## atpG – ATP synthase gamma chain in Flavobacterium johnsoniae

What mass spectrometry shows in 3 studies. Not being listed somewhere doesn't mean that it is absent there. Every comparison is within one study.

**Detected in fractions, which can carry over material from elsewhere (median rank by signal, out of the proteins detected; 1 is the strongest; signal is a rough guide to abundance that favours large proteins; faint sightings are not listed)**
- cultured cells, membranes — rank 130 of 1700 (2 studies, 99 to 160)
- cultured cells, outer membrane — rank 270 of 1800 (1 study)
- cultured cells, soluble fraction — rank 490 of 2400 (1 study)